# pfkma, ATP-dependent 6-phosphofructokinase in Danio rerio

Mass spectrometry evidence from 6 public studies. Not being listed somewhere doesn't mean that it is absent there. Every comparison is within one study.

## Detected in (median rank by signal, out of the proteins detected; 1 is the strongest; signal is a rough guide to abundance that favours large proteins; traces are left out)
- larval trunk — no. 520 of 5700 (1 study)
- ventricle — no. 1400 of 5000 (1 study)
- atrium — no. 1900 of 5300 (1 study)
- eye — no. 1600 of 2700 (1 study)
- embryo — no. 1600 of 2700 (2 studies, 860 to 2300)

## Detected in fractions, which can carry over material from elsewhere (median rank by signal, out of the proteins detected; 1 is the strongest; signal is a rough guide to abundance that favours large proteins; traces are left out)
- skeletal muscle, mitochondria — no. 320 of 1100 (1 study)